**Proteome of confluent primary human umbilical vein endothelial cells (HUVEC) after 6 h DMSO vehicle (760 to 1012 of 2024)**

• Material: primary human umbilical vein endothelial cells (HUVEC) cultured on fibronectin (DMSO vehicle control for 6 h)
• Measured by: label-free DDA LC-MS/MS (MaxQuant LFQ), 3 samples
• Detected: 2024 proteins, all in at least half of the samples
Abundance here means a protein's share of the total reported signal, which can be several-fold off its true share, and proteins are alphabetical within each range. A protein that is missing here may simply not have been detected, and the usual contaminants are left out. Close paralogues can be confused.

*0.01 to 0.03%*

• ACADVL
• AGFG1
• AHSA1
• AIMP1
• ALCAM
• ALDH9A1
• AP2M1
• AP3B1
• API5
• ARHGAP17
• ARL6IP1
• BASP1
• BAX
• BLVRA
• BUB3
• CACYBP
• CAD
• CAPG
• CASP3
• CAST
• CAT
• CBR3
• CD47
• CD93
• CDV3
• CIAPIN1
• CLDN5
• CLEC14A
• CMPK1
• CNBP
• COLGALT1
• COMT
• COPS4
• CPNE1
• CPNE3
• CSDE1
• CTPS1
• CTSA
• CUL4B
• DAZAP1
• DCTN1
• DDAH1
• DDT/DDTL
• DDX17
• DDX39B
• DHCR7
• DIABLO
• DLAT
• DNAJA1
• DNAJA2
• DNAJB11
• DNAJC3
• DNM1L
• DNM2
• ECE1
• ECHS1
• EEA1
• EIF1AX
• EIF3E
• EIF3F
• EIF3J
• EIF3K
• EIF3L
• EIF4G2
• EIF5B
• EMD
• EPB41L3
• ERAP1
• ERGIC1
• ESAM
• ETFA
• F11R
• FBLN1
• FEN1
• FERMT3
• FKBP10
• FKBP5
• FTH1
• FUBP3
• FXR1
• G3BP2
• GALK1
• GFPT1
• GFUS
• GIMAP1
• GLOD4
• GMPS
• GORASP2
• GPX8
• GRPEL1
• GSR
• GSS
• GSTK1
• H1-5
• HEBP1
• HIBCH
• HLA-B
• HM13
• HNRNPA3
• HNRNPUL1
• HSD17B10
• HSD17B4
• HUWE1
• IARS1
• IDE
• IGF2BP2
• IKBIP
• ILK
• IST1
• ITGAV
• KLC1
• KPNA3
• KPNA4
• LAMB1
• LARP1
• LARS1
• LETM1
• LMAN2
• LPCAT2
• LPP
• LUC7L2
• LYPLA1
• MAP2K2
• MAPRE2
• MAT2B
• MBOAT7
• MCM2
• MCM3
• MCM4
• MCM5
• MCM6
• MMRN2
• MPST
• MTDH
• MTPN
• NAA15
• NAPA
• NARS1
• NAXE
• NCKAP1
• NMT1
• NNT
• NSFL1C
• NUCB1
• NUCB2
• NUDT4
• NUDT5
• OTUB1
• P3H1
• P4HA1
• PACSIN2
• PAFAH1B1
• PAFAH1B2
• PAPSS2
• PDCD10
• PDCD5
• PDHB
• PFDN1
• PFDN5
• PFKM
• PFN2
• PGLS
• PHGDH
• PLCG1
• PLXND1
• PON2
• PPM1G
• PPP1CA
• PPP2R2A
• PPP5C
• PRPF19
• PRPS1
• PSMC3
• PSMD12
• PSMD14
• PSMD5
• PSMD8
• QKI
• RAB10
• RAB13
• RAD23B
• RANGAP1
• RAP1GDS1
• RASIP1
• RCC1
• RCC2
• RECQL
• REXO2
• RO60
• RPA1
• RPL37A
• RPS24
• RRAS
• RRM1
• RTRAF
• S100A16
• SAE1
• SCAMP2
• SDCBP
• SEC61A1/SEC61A2
• SEPTIN9
• SF3B2
• SF3B3
• SFXN1
• SGSH
• SGTA
• SH3BGRL
• SH3GL1
• SH3GLB1
• SLC25A24
• SLIRP
• SMAP
• SMC4
• SNAP23
• SNCA
• SNRPB/SNRPN
• SNRPD1
• SNX12
• SNX2
• SPCS2
• SQSTM1
• SRP68
• SRP9
• SRPRB
• SRSF1
• SSR4
• SSRP1
• STAT1
• STOML2
• STT3A
• STX12
• SUCLG1
• SUPT16H
• TCEA1
• TFRC
• TJP2
• TMOD3
• TMPO
• TMX3
• TUBB2A/TUBB2B
• TXNDC12
• UBA2
• UBAP2L
• UBE2K
• UBE2M
• UBR4
• UFC1
• UGGT1
• UQCRC2
• VPS4B
• WASF2
• YARS1
• YBX3